# Znf541 – Zinc finger protein 541, Mus musculus

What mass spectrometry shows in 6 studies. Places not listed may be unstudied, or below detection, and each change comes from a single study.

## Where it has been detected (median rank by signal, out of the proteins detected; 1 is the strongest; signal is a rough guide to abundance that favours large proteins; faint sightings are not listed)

- round spermatids: rank 1500 of 6100 (2 studies, 1200 to 1900)
- testis: rank 3000 of 5900 (3 studies, 2900 to 3700)

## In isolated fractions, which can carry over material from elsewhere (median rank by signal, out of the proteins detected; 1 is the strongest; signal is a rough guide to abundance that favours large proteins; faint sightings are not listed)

- pachytene/diplotene/diakinesis spermatocytes, chromatin: rank 510 of 2000 (1 study)

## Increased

- zygotene vs leptotene spermatocytes, in sorted male germ cells from mouse testis: 4.6× (n=3)
- early pachytene vs zygotene spermatocytes, in sorted male germ cells from mouse testis: 2.4× (n=3)